== SWC4-3xFLAG affinity purification from vegetative Tetrahymena thermophila ==

SWC4 was tagged with a triple FLAG epitope in vegetatively growing Tetrahymena thermophila and purified with anti-FLAG antibodies. Proteins recovered were compared with the same purification from untagged wild-type cells. In yeast, Swc4 is a shared subunit of the SWR1 complex, which deposits the histone variant H2A.Z, and of the NuA4 histone acetyltransferase complex.

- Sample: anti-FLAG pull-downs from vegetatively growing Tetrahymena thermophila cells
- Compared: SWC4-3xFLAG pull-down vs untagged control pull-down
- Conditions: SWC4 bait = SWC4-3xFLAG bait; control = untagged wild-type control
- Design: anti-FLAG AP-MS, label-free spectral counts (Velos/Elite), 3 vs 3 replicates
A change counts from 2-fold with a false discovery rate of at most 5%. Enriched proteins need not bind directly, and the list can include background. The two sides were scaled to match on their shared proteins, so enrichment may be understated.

Of 2591 proteins tested, 19 were enriched.

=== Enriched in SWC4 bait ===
gene_or_accession	name	factor
XP_001016908.2	hypothetical protein TTHERM_00978770	380-fold
XP_001029383.1	SNF2 family N-terminal domain containing protein	300-fold
XP_001009983.2	Actin family protein	140-fold
XP_001010509.2	hypothetical protein TTHERM_00357110	120-fold
XP_001017389.2	TIP49 C-terminus family protein	53-fold
XP_001014687.1	TATA box-binding protein	49-fold

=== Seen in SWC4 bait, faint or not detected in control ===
id	protein_name	replicates_detected
XP_001020069.1	conserved hypothetical protein	3/3
XP_001016909.1	hypothetical protein TTHERM_00979770	3/3
XP_001010199.1	YEATS family protein	3/3
XP_001008686.1	hypothetical protein TTHERM_00170260	3/3
XP_001019726.1	hypothetical protein TTHERM_00136450	3/3
XP_001022708.3	Bromodomain containing protein	3/3
XP_001019354.1	hypothetical protein TTHERM_00388500	3/3
XP_001010339.1	Actin family protein	3/3
XP_001010402.1	hypothetical protein TTHERM_00355040	3/3
XP_001025060.1	hypothetical protein TTHERM_00467640	3/3
XP_001014610.1	hypothetical protein TTHERM_00046150	3/3
XP_001025136.2	hypothetical protein TTHERM_00469400	3/3
XP_001021260.3	hypothetical protein TTHERM_00777250	3/3

The most enriched proteins include an SNF2-family ATPase, two actin-family proteins, a TIP49 (RuvB-like) AAA+ ATPase, a YEATS-domain protein and a bromodomain protein, matching the known subunit makeup of SWR1- and NuA4-type complexes. Many partners are annotated only as hypothetical proteins, which is common in this ciliate. TATA box-binding protein is also strongly enriched over the untagged control.